Haloferax volcanii A-type ATP synthase subunit B (atpB)

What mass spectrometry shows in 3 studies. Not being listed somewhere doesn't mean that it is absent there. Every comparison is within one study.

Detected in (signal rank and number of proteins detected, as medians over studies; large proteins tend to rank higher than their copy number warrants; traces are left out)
• cultured cells: rank 28 of 2100 (2 studies, 27 to 30)

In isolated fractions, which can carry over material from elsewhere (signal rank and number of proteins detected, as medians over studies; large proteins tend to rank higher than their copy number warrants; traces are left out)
• cultured cells, soluble fraction: rank 36 of 2200 (1 study)
• cultured cells, membranes: rank 74 of 2200 (1 study)

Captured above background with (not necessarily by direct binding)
• anti-LonB vs anti-Nep control antibody pull-down, DSP crosslinking [anti-LonB immunoprecipitates from Haloferax volcanii H26 cells crosslinked in vivo with DSP vs anti-Nep immunoprecipitates from Haloferax volcanii H26 cells crosslinked in vivo with DSP]: 2.2-fold (n=4)
• anti-LonB vs anti-Nep control antibody pull-down, formaldehyde crosslinking [anti-LonB immunoprecipitates from Haloferax volcanii H26 cells crosslinked in vivo with formaldehyde vs anti-Nep immunoprecipitates from Haloferax volcanii H26 cells crosslinked in vivo with formaldehyde]: 6.1-fold (n=4)